OPG129 (Major core protein OPG129), Vaccinia virus [P06440]

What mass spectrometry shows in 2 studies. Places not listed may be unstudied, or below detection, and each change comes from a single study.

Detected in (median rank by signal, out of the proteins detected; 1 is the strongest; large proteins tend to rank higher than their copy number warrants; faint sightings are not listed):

  HFFF-TERT fibroblasts (Homo sapiens with Vaccinia virus)	rank 71 of 7200 (1 study)

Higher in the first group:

  human HFFF-TERT fibroblasts | vaccinia virus 4 h vs 18 h mock | 1.6-fold (n=3)
  human HFFF-TERT fibroblasts | vaccinia virus 6 h vs 18 h mock | 2.9-fold (n=3)
  human HFFF-TERT fibroblasts | vaccinia virus 8 h vs 18 h mock | 7.7-fold (n=3)
  human HFFF-TERT fibroblasts | vaccinia virus 12 h vs 18 h mock | 20-fold (n=3); this study has 3 more such comparisons
  human PANC-1 pancreatic carcinoma cells | vvDD-IL15 vaccinia virus infection vs mock | 6.1-fold (n=4)
  human PANC-1 pancreatic carcinoma cells | vvDD-IL2 vaccinia virus infection vs mock | 4.4-fold (n=4)

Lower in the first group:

  human HFFF-TERT fibroblasts | MG132 (from 2 h after infection) vs no MG132, in vaccinia virus infection at 12 h | 3.3-fold (n=3)

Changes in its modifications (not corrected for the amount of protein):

  S13 phosphorylation (P06440): human PANC-1 pancreatic carcinoma cells | vvDD-IL2 vaccinia virus infection vs mock | 2.6-fold higher (n=4)
  S160 phosphorylation (P06440): human PANC-1 pancreatic carcinoma cells | vvDD-IL2 vaccinia virus infection vs mock | 2.5-fold higher (n=4)
  S27 phosphorylation (P06440): human PANC-1 pancreatic carcinoma cells | vvDD-IL2 vaccinia virus infection vs mock | 1.6-fold higher (n=4)
  S37 phosphorylation (P06440): human PANC-1 pancreatic carcinoma cells | vvDD-IL2 vaccinia virus infection vs mock | 1.8-fold higher (n=4)
  S400 phosphorylation (P06440): human PANC-1 pancreatic carcinoma cells | vvDD-IL2 vaccinia virus infection vs mock | 3.5-fold higher (n=4)
  S403 phosphorylation (P06440): human PANC-1 pancreatic carcinoma cells | vvDD-IL2 vaccinia virus infection vs mock | 4.1-fold higher (n=4)
  S7 phosphorylation (P06440): human PANC-1 pancreatic carcinoma cells | vvDD-IL2 vaccinia virus infection vs mock | 1.4-fold higher (n=4)
  S77 phosphorylation (P06440): human PANC-1 pancreatic carcinoma cells | vvDD-IL2 vaccinia virus infection vs mock | 4.7-fold higher (n=4)